Arabidopsis thaliana (thale cress) hypothetical protein (At1g02700)

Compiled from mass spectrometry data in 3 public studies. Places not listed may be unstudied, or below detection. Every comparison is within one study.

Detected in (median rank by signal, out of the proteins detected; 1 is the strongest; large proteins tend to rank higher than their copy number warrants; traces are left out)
dry seed [#800 of 2800 (1 study)]
seed [#4000 of 7800 (1 study)]

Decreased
24 h white light vs 0 h (etiolated) [whole seedlings of Arabidopsis thaliana Col-0 grown 3 days in the dark]: 2× (n=3)
48 h white light vs 0 h (etiolated) [whole seedlings of Arabidopsis thaliana Col-0 grown 3 days in the dark]: 3.2× (n=3)
72 h white light vs 0 h (etiolated) [whole seedlings of Arabidopsis thaliana Col-0 grown 3 days in the dark]: 4.7× (n=3)
96 h white light vs 0 h (etiolated) [whole seedlings of Arabidopsis thaliana Col-0 grown 3 days in the dark]: 7.9× (n=3)